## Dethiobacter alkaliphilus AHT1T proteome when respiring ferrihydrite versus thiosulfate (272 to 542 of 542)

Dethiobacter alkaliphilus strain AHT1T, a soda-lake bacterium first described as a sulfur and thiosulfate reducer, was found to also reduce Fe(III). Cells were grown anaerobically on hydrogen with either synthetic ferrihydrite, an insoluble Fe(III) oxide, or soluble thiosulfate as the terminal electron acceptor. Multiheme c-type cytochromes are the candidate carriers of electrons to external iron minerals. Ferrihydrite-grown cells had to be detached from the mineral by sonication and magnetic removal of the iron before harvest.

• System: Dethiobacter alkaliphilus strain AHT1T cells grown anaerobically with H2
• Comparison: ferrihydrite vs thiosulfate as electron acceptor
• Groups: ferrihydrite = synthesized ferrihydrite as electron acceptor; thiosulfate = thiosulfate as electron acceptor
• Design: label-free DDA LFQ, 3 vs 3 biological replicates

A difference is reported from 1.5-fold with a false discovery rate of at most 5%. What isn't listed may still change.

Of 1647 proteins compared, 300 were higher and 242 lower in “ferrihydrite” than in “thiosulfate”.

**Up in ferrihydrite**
• WP_008516906.1, CBS and ACT domain-containing protein	2.9-fold, q=0.01
• WP_008514446.1, stage V sporulation protein S	2.9-fold, q=0.007
• WP_040378247.1, CBS domain-containing protein	2.9-fold, q=0.03
• WP_143753466.1, S8 family peptidase, partial	2.9-fold, q=0.02
• WP_008519295.1, thioredoxin	2.9-fold, q=0.01
• WP_008518507.1, 2-oxoacid:acceptor oxidoreductase family protein	2.9-fold, q=0.01
• WP_008514059.1, bifunctional GlmU protein	2.9-fold, q=0.01
• WP_008517442.1, bZIP transcription factor	2.8-fold, q=0.007
• WP_008514586.1, redoxin domain-containing protein	2.8-fold, q=0.008
• WP_008517727.1, DNA-processing protein DprA	2.8-fold, q=0.01
• WP_008515886.1, desulfoferrodoxin	2.8-fold, q=0.005
• WP_008516402.1, sigma 54-interacting transcriptional regulator	2.8-fold, q=0.01
• WP_008515220.1, enoyl-CoA hydratase-related protein	2.7-fold, q=0.008
• WP_008518429.1, type II toxin-antitoxin system Phd/YefM family antitoxin	2.7-fold, q=0.02
• WP_008515954.1, asparagine synthase-related protein	2.7-fold, q=0.03
• WP_161598016.1, LPXTG cell wall anchor domain-containing protein	2.7-fold, q=0.009
• WP_008516907.1, CBS domain-containing protein	2.7-fold, q=0.03
• WP_008514660.1, hypothetical protein	2.6-fold, q=0.02
• WP_008516877.1, transcriptional repressor	2.6-fold, q=0.004
• WP_008513743.1, DUF1858 domain-containing protein	2.6-fold, q=0.007
• WP_008514097.1, reductive dehalogenase	2.6-fold, q=0.01
• WP_008514132.1, bifunctional ADP-dependent NAD(P)H-hydrate dehydratase/NAD(P)H-hydrate epimerase	2.6-fold, q=0.004
• WP_008519082.1, heavy metal translocating P-type ATPase	2.6-fold, q=0.03
• WP_008514876.1, CbiX/SirB N-terminal domain-containing protein	2.6-fold, q=0.03
• WP_008517550.1, GNAT family N-acetyltransferase	2.6-fold, q=0.01
• WP_008517242.1, N-acetylmuramoyl-L-alanine amidase	2.6-fold, q=0.03
• WP_008514124.1, Rrf2 family transcriptional regulator	2.6-fold, q=0.01
• WP_008516421.1, nitroreductase family protein	2.6-fold, q=0.01
• WP_008517595.1, DUF2889 domain-containing protein	2.6-fold, q=0.006
• WP_008514267.1, hypothetical protein	2.5-fold, q=0.01
• WP_174258569.1, long-chain fatty acid--CoA ligase	2.5-fold, q=0.007
• WP_008516960.1, UDP-glucose/GDP-mannose dehydrogenase family protein	2.5-fold, q=0.03
• WP_008514221.1, hypothetical protein	2.5-fold, q=0.008
• WP_008513993.1, cobalamin-dependent protein	2.5-fold, q=0.01
• WP_008514717.1, protein-L-isoaspartate(D-aspartate) O-methyltransferase	2.5-fold, q=0.009
• WP_008514869.1, bifunctional adenosylcobinamide kinase/adenosylcobinamide-phosphate guanylyltransferase	2.5-fold, q=0.008
• WP_008517647.1, hypothetical protein	2.5-fold, q=0.01
• WP_008515956.1, cobalamin-binding protein	2.4-fold, q=0.01
• WP_008515958.1, dihydropteroate synthase	2.4-fold, q=0.004
• WP_008515145.1, cobalamin-dependent protein	2.4-fold, q=0.008
• WP_008514152.1, type II toxin-antitoxin system PemK/MazF family toxin	2.4-fold, q=0.008
• WP_008517895.1, aldehyde ferredoxin oxidoreductase family protein	2.4-fold, q=0.006
• WP_008516072.1, cysteine synthase A	2.4-fold, q=0.04
• WP_008515445.1, nicotinate-nucleotide adenylyltransferase	2.4-fold, q=0.009
• WP_008517707.1, acetoacetate--CoA ligase	2.4-fold, q=0.01
• WP_008517755.1, isoprenyl transferase	2.4-fold, q=0.03
• WP_008517741.1, hypothetical protein	2.4-fold, q=0.03
• WP_008514648.1, hypothetical protein	2.4-fold, q=0.03
• WP_008515031.1, DUF4115 domain-containing protein	2.4-fold, q=0.02
• WP_008516065.1, LysR family transcriptional regulator	2.4-fold, q=0.01
• WP_008517222.1, CAP domain-containing protein	2.3-fold, q=0.01
• WP_008516762.1, formate dehydrogenase accessory sulfurtransferase FdhD	2.3-fold, q=0.03
• WP_008514298.1, alpha/beta hydrolase	2.3-fold, q=0.03
• WP_008516890.1, 6-phosphofructokinase	2.3-fold, q=0.03
• WP_008516142.1, bacillithiol biosynthesis deacetylase BshB1	2.3-fold, q=0.007
• WP_008516654.1, DUF6508 domain-containing protein	2.3-fold, q=0.05
• WP_008516866.1, ATP-binding protein	2.3-fold, q=0.007
• WP_008518422.1, alpha/beta hydrolase	2.3-fold, q=0.008
• WP_008514647.1, universal stress protein	2.2-fold, q=0.008
• WP_196776607.1, molybdopterin-synthase adenylyltransferase MoeB	2.2-fold, q=0.02
• WP_008518527.1, diaminopimelate dehydrogenase	2.2-fold, q=0.008
• WP_008513913.1, YdiU family protein	2.2-fold, q=0.04
• WP_008514481.1, selenium metabolism-associated LysR family transcriptional regulator	2.2-fold, q=0.009
• WP_008515844.1, ATP-binding cassette domain-containing protein	2.2-fold, q=0.02
• WP_040378887.1, CBS domain-containing protein	2.2-fold, q=0.02
• WP_008516367.1, glucose-6-phosphate isomerase	2.2-fold, q=0.05
• WP_008515840.1, 3-isopropylmalate dehydratase small subunit	2.2-fold, q=0.02
• WP_143753382.1, PAS domain S-box protein	2.1-fold, q=0.01
• WP_008514728.1, anaerobic nitric oxide reductase flavorubredoxin	2.1-fold, q=0.01
• WP_008516829.1, phosphoribosylglycinamide formyltransferase	2.1-fold, q=0.02
• WP_008516732.1, hypothetical protein	2.1-fold, q=0.02
• WP_008513726.1, ferritin family protein	2.1-fold, q=0.02
• WP_008513721.1, ATP-dependent chaperone ClpB	2.1-fold, q=0.01
• WP_008515141.1, alcohol dehydrogenase	2.1-fold, q=0.009
• WP_008513742.1, hypothetical protein	2.1-fold, q=0.03
• WP_008516678.1, sucrose synthase	2.1-fold, q=0.01
• WP_008514881.1, cobalt-precorrin 5A hydrolase	2.1-fold, q=0.009
• WP_008515933.1, glycine/betaine ABC transporter substrate-binding protein	2.1-fold, q=0.05
• WP_008517108.1, ketopantoate reductase family protein	2.1-fold, q=0.02
• WP_008515647.1, metal-dependent hydrolase	2.1-fold, q=0.03
• WP_008514291.1, hypothetical protein	2.1-fold, q=0.02
• WP_008518032.1, ABC transporter substrate-binding protein	2.1-fold, q=0.04
• WP_008518817.1, TAXI family TRAP transporter solute-binding subunit	2.1-fold, q=0.04
• WP_008518282.1, flagellar filament capping protein FliD	2.1-fold, q=0.03
• WP_008517226.1, universal stress protein	2-fold, q=0.01
• WP_008516074.1, MoaD/ThiS family protein	2-fold, q=0.03
• WP_008518265.1, flagellar hook-associated protein FlgK	2-fold, q=0.05
• WP_008515394.1, hemerythrin domain-containing protein	2-fold, q=0.02
• WP_040378492.1, CtsR family transcriptional regulator	2-fold, q=0.04
• WP_008515443.1, RNA-binding protein	2-fold, q=0.04
• WP_008515146.1, lysine 5,6-aminomutase subunit alpha	2-fold, q=0.05
• WP_008515618.1, protein arginine kinase	2-fold, q=0.008
• WP_008516163.1, tetratricopeptide repeat protein	2-fold, q=0.04
• WP_008518633.1, glycine/betaine ABC transporter substrate-binding protein	2-fold, q=0.03
• WP_008518613.1, polysaccharide deacetylase family protein	1.9-fold, q=0.02
• WP_008515611.1, acetyl-CoA decarbonylase/synthase complex subunit alpha/beta	1.9-fold, q=0.01
• WP_008517457.1, glutathione ABC transporter substrate-binding protein	1.9-fold, q=0.02
• WP_008515709.1, M23 family metallopeptidase	1.9-fold, q=0.007
• WP_008515604.1, methyltetrahydrofolate cobalamin methyltransferase	1.9-fold, q=0.03
• WP_008517124.1, MBL fold metallo-hydrolase	1.9-fold, q=0.04
• WP_008514106.1, DUF1700 domain-containing protein	1.9-fold, q=0.03
• WP_008515606.1, CO dehydrogenase/acetyl-CoA synthase subunit delta	1.9-fold, q=0.02
• WP_008516545.1, MaoC family dehydratase	1.9-fold, q=0.02
• WP_196776610.1, carbohydrate kinase	1.9-fold, q=0.02
• WP_008516757.1, NADH-quinone oxidoreductase subunit NuoE	1.9-fold, q=0.04
• WP_008518589.1, slipin family protein	1.9-fold, q=0.05
• WP_008517906.1, MOSC domain-containing protein	1.9-fold, q=0.02
• WP_008516736.1, FAD-dependent oxidoreductase	1.9-fold, q=0.01
• WP_040378796.1, low-specificity L-threonine aldolase	1.9-fold, q=0.01
• WP_008517225.1, universal stress protein	1.9-fold, q=0.02
• WP_008516137.1, imidazoleglycerol-phosphate dehydratase HisB	1.9-fold, q=0.02
• WP_008516141.1, N-acetyl-alpha-D-glucosaminyl L-malate synthase BshA	1.9-fold, q=0.03
• WP_161598037.1, DUF2889 domain-containing protein	1.9-fold, q=0.04
• WP_008514866.1, threonine-phosphate decarboxylase CobD	1.9-fold, q=0.04
• WP_008514757.1, S8 family peptidase	1.9-fold, q=0.03
• WP_040378999.1, GTP-sensing pleiotropic transcriptional regulator CodY	1.9-fold, q=0.01
• WP_008517058.1, molybdopterin-dependent oxidoreductase	1.9-fold, q=0.03
• WP_008514450.1, PHP domain-containing protein	1.8-fold, q=0.05
• WP_008514988.1, Asp23/Gls24 family envelope stress response protein	1.8-fold, q=0.05
• WP_008514343.1, DUF4007 family protein	1.8-fold, q=0.02
• WP_008517454.1, glucosaminidase domain-containing protein	1.8-fold, q=0.01
• WP_008516138.1, histidinol dehydrogenase	1.8-fold, q=0.03
• WP_008518099.1, TatD family hydrolase	1.8-fold, q=0.04
• WP_008518490.1, NADP-dependent malic enzyme	1.8-fold, q=0.01
• WP_008513738.1, CoA-disulfide reductase	1.8-fold, q=0.01
• WP_008515100.1, pilus assembly PilX N-terminal domain-containing protein	1.8-fold, q=0.03
• WP_008517563.1, long-chain fatty acid--CoA ligase	1.8-fold, q=0.03
• WP_008518957.1, CoA-binding protein	1.8-fold, q=0.04
• WP_008514105.1, DUF4097 family beta strand repeat-containing protein	1.7-fold, q=0.02
• WP_008519284.1, transcription repressor NadR	1.7-fold, q=0.05
• WP_008515955.1, trimethylamine--corrinoid methyltransferase	1.7-fold, q=0.02
• WP_008516745.1, insulinase family protein	1.7-fold, q=0.03
• WP_008518084.1, dTMP kinase	1.7-fold, q=0.02
• WP_008516130.1, histidinol-phosphatase HisJ family protein	1.7-fold, q=0.04
• WP_040378404.1, prepilin-type N-terminal cleavage/methylation domain-containing protein	1.7-fold, q=0.04
• WP_008516030.1, UDP-N-acetylmuramoyl-L-alanine--D-glutamate ligase	1.7-fold, q=0.03
• WP_008516777.1, bifunctional glutamate N-acetyltransferase/amino-acid acetyltransferase ArgJ	1.7-fold, q=0.04
• WP_008515751.1, HDIG domain-containing protein	1.7-fold, q=0.03
• WP_243441140.1, hydrogenase iron-sulfur subunit	1.7-fold, q=0.02
• WP_008517213.1, DUF885 domain-containing protein	1.7-fold, q=0.02
• WP_008514154.1, phosphoglycerate dehydrogenase	1.7-fold, q=0.02
• WP_008514886.1, precorrin-6Y C5,15-methyltransferase (decarboxylating) subunit CbiT	1.7-fold, q=0.03
• WP_008515612.1, anaerobic carbon-monoxide dehydrogenase catalytic subunit	1.7-fold, q=0.05
• WP_008515957.1, trimethylamine--corrinoid methyltransferase	1.7-fold, q=0.02
• WP_008514634.1, serine hydrolase	1.6-fold, q=0.04
• WP_008515952.1, nitrilase	1.6-fold, q=0.03
• WP_040378491.1, P-loop NTPase	1.6-fold, q=0.03
• WP_008514968.1, polyprenyl synthetase family protein	1.6-fold, q=0.04
• WP_008516799.1, co-chaperone GroES	1.6-fold, q=0.02
• WP_008516348.1, 50S ribosomal protein L7/L12	1.6-fold, q=0.04
• WP_008515609.1, acetyl-CoA decarbonylase/synthase complex subunit gamma	1.6-fold, q=0.02
• WP_008516577.1, V-type sodium ATP synthase subunit G	1.6-fold, q=0.05
• WP_008516800.1, chaperonin GroEL	1.5-fold, q=0.03
• WP_008513744.1, MBL fold metallo-hydrolase	1.5-fold, q=0.05

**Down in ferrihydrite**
• WP_008515252.1, DUF1048 domain-containing protein	2.4-fold, q=0.02
• WP_008515052.1, hypothetical protein	2.4-fold, q=0.01
• WP_008516692.1, [FeFe] hydrogenase H-cluster radical SAM maturase HydG	2.4-fold, q=0.05
• WP_008516207.1, hypothetical protein	2.4-fold, q=0.01
• WP_008515999.1, anaerobic ribonucleoside-triphosphate reductase activating protein	2.4-fold, q=0.01
• WP_008518167.1, phenylacetate--CoA ligase	2.3-fold, q=0.007
• WP_008518699.1, M50 family metallopeptidase	2.3-fold, q=0.01
• WP_008516231.1, uroporphyrinogen-III C-methyltransferase	2.3-fold, q=0.005
• WP_008517467.1, tRNA 4-thiouridine(8) synthase ThiI	2.3-fold, q=0.04
• WP_008518206.1, flagellar biosynthesis protein FlhF	2.3-fold, q=0.04
• WP_008517775.1, translation initiation factor IF-2	2.3-fold, q=0.03
• WP_008516290.1, preprotein translocase subunit SecY	2.2-fold, q=0.006
• WP_008518129.1, nucleotidyltransferase family protein	2.2-fold, q=0.007
• WP_008516811.1, 5-(carboxyamino)imidazole ribonucleotide mutase	2.2-fold, q=0.01
• WP_008515455.1, 50S ribosomal protein L21	2.2-fold, q=0.006
• WP_008516382.1, coenzyme F420-0:L-glutamate ligase	2.2-fold, q=0.008
• WP_008516246.1, asparagine synthase (glutamine-hydrolyzing)	2.2-fold, q=0.01
• WP_008517024.1, signal recognition particle protein	2.2-fold, q=0.009
• WP_040378267.1, 50S ribosome-binding GTPase	2.2-fold, q=0.01
• WP_008517580.1, 4Fe-4S dicluster domain-containing protein	2.1-fold, q=0.05
• WP_008515011.1, type II 3-dehydroquinate dehydratase	2.1-fold, q=0.02
• WP_008513814.1, cupin domain-containing protein	2.1-fold, q=0.02
• WP_008516438.1, cell wall-binding repeat-containing protein	2.1-fold, q=0.01
• WP_008518770.1, polymer-forming cytoskeletal protein	2.1-fold, q=0.04
• WP_008518181.1, methyl-accepting chemotaxis protein	2.1-fold, q=0.02
• WP_008517438.1, NAD(P)/FAD-dependent oxidoreductase	2.1-fold, q=0.03
• WP_143753440.1, peptide-binding protein	2.1-fold, q=0.05
• WP_008516301.1, 30S ribosomal protein S8	2.1-fold, q=0.04
• WP_008514328.1, hypothetical protein	2.1-fold, q=0.02
• WP_008517891.1, molybdopterin-guanine dinucleotide biosynthesis protein B	2.1-fold, q=0.02
• WP_008513997.1, Uma2 family endonuclease	2.1-fold, q=0.03
• WP_008516741.1, PilZ domain-containing protein	2-fold, q=0.008
• WP_008516237.1, cytochrome c biogenesis protein ResB	2-fold, q=0.03
• WP_008517682.1, ribosome small subunit-dependent GTPase A	2-fold, q=0.01
• WP_008516191.1, 6-bladed beta-propeller	2-fold, q=0.007
• WP_008518729.1, ABC transporter ATP-binding protein	2-fold, q=0.03
• WP_008515315.1, tRNA (N(6)-L-threonylcarbamoyladenosine(37)-C(2))-methylthiotransferase MtaB	2-fold, q=0.03
• WP_040379091.1, hypothetical protein	2-fold, q=0.03
• WP_008518404.1, cell division protein SepF	2-fold, q=0.03
• WP_008514692.1, response regulator transcription factor	2-fold, q=0.05
• WP_008518177.1, response regulator	2-fold, q=0.02
• WP_008516227.1, porphobilinogen synthase	2-fold, q=0.01
• WP_008516351.1, 50S ribosomal protein L10	2-fold, q=0.03
• WP_148225679.1, dipeptide ABC transporter ATP-binding protein	2-fold, q=0.02
• WP_008517544.1, tetratricopeptide repeat protein	2-fold, q=0.03
• WP_008513839.1, selenocysteine-specific translation elongation factor	2-fold, q=0.02
• WP_196776626.1, 4-hydroxy-tetrahydrodipicolinate synthase	2-fold, q=0.02
• WP_008515488.1, NADH dehydrogenase	2-fold, q=0.01
• WP_008517365.1, ParB/RepB/Spo0J family partition protein	2-fold, q=0.02
• WP_008518224.1, FliM/FliN family flagellar motor switch protein	1.9-fold, q=0.04
• WP_008513962.1, ABC-2 transporter permease	1.9-fold, q=0.02
• WP_008518468.1, transcription elongation factor GreA	1.9-fold, q=0.03
• WP_008514853.1, chorismate mutase	1.9-fold, q=0.03
• WP_008518464.1, hypothetical protein	1.9-fold, q=0.01
• WP_008514164.1, amino acid ABC transporter ATP-binding protein	1.9-fold, q=0.01
• WP_008516189.1, cytochrome c3 family protein	1.9-fold, q=0.009
• WP_008516233.1, bifunctional precorrin-2 dehydrogenase/sirohydrochlorin ferrochelatase	1.9-fold, q=0.04
• WP_008516650.1, dipeptide ABC transporter ATP-binding protein	1.9-fold, q=0.04
• WP_008518304.1, FAD-binding protein	1.9-fold, q=0.03
• WP_008518179.1, chemotaxis protein CheA	1.9-fold, q=0.01
• WP_008517525.1, efflux RND transporter permease subunit	1.9-fold, q=0.02
• WP_008515097.1, DUF2321 domain-containing protein	1.9-fold, q=0.03
• WP_008516232.1, hydroxymethylbilane synthase	1.9-fold, q=0.008
• WP_008517196.1, polyamine aminopropyltransferase	1.9-fold, q=0.03
• WP_008516244.1, ABC transporter ATP-binding protein	1.8-fold, q=0.02
• WP_040378482.1, DNA repair protein RadA	1.8-fold, q=0.04
• WP_008514223.1, PAS domain-containing protein	1.8-fold, q=0.04
• WP_008517658.1, guanylate kinase	1.8-fold, q=0.02
• WP_008513849.1, LCP family protein	1.8-fold, q=0.03
• WP_008518466.1, shikimate 5-dehydrogenase	1.8-fold, q=0.01
• WP_008517164.1, IclR family transcriptional regulator	1.8-fold, q=0.03
• WP_008517393.1, replicative DNA helicase	1.8-fold, q=0.04
• WP_008516747.1, aspartate aminotransferase family protein	1.8-fold, q=0.03
• WP_040379125.1, flagellar biosynthesis protein FlhA	1.8-fold, q=0.03
• WP_008516809.1, 5-(carboxyamino)imidazole ribonucleotide synthase	1.8-fold, q=0.03
• WP_008514146.1, aspartate kinase	1.8-fold, q=0.05
• WP_008516605.1, DUF1385 domain-containing protein	1.8-fold, q=0.04
• WP_243441150.1, NDP-sugar synthase	1.8-fold, q=0.03
• WP_008516896.1, DUF1015 domain-containing protein	1.8-fold, q=0.04
• WP_008518057.1, recombination mediator RecR	1.8-fold, q=0.03
• WP_008515438.1, ribosome silencing factor	1.8-fold, q=0.04
• WP_008518396.1, isoleucine--tRNA ligase	1.8-fold, q=0.03
• WP_008517519.1, DNA mismatch repair protein MutS	1.8-fold, q=0.04
• WP_008517856.1, nucleoside triphosphate pyrophosphohydrolase	1.8-fold, q=0.03
• WP_008515041.1, type II secretion system F family protein	1.7-fold, q=0.02
• WP_008515842.1, helix-turn-helix domain-containing protein	1.7-fold, q=0.02
• WP_008514510.1, type I glutamate--ammonia ligase	1.7-fold, q=0.01
• WP_196776617.1, ketoacyl-ACP synthase III	1.7-fold, q=0.02
• WP_008514789.1, nicotinate-nucleotide--dimethylbenzimidazole phosphoribosyltransferase	1.7-fold, q=0.04
• WP_008514258.1, molecular chaperone HtpG	1.7-fold, q=0.02
• WP_008514669.1, AIR synthase-related protein	1.7-fold, q=0.01
• WP_008514414.1, DUF1858 domain-containing protein	1.7-fold, q=0.03
• WP_243441145.1, methyl-accepting chemotaxis protein	1.7-fold, q=0.02
• WP_008517077.1, ABC transporter ATP-binding protein/permease	1.7-fold, q=0.02
• WP_008516157.1, diaminopimelate decarboxylase	1.7-fold, q=0.02
• WP_008516604.1, peptide chain release factor 1	1.7-fold, q=0.03
• WP_008515761.1, type II toxin-antitoxin system VapB family antitoxin	1.7-fold, q=0.02
• WP_008516153.1, aspartate kinase	1.7-fold, q=0.03
• WP_008514444.1, TIGR00282 family metallophosphoesterase	1.7-fold, q=0.05
• WP_008517195.1, nucleoside-diphosphate kinase	1.6-fold, q=0.04
• WP_040378467.1, translation elongation factor 4	1.6-fold, q=0.02
• WP_008514761.1, adenosylmethionine decarboxylase	1.6-fold, q=0.05
• WP_008514930.1, thymidine phosphorylase	1.6-fold, q=0.04
• WP_008518122.1, ATP-binding protein	1.6-fold, q=0.04
• WP_008514903.1, RidA family protein	1.6-fold, q=0.03
• WP_008516705.1, NADH-quinone oxidoreductase subunit NuoE	1.6-fold, q=0.03
• WP_040379329.1, helix-turn-helix transcriptional regulator	1.6-fold, q=0.04
• WP_008513960.1, ABC transporter ATP-binding protein	1.6-fold, q=0.04
• WP_008516219.1, glutamate-1-semialdehyde 2,1-aminomutase	1.5-fold, q=0.04
• WP_008519312.1, citrate/2-methylcitrate synthase, partial	1.5-fold, q=0.04
• WP_008514337.1, protein kinase	1.5-fold, q=0.04
• WP_008516788.1, nickel-dependent lactate racemase	1.5-fold, q=0.04
• WP_008516702.1, NADH-dependent	1.5-fold, q=0.03
• WP_008514810.1, YchF family ATPase	1.5-fold, q=0.03
• WP_008518648.1, aminotransferase class V-fold PLP-dependent enzyme	1.5-fold, q=0.04
• WP_008514212.1, PAS domain S-box protein	1.5-fold, q=0.04
• WP_008516908.1, translational GTPase TypA	1.5-fold, q=0.03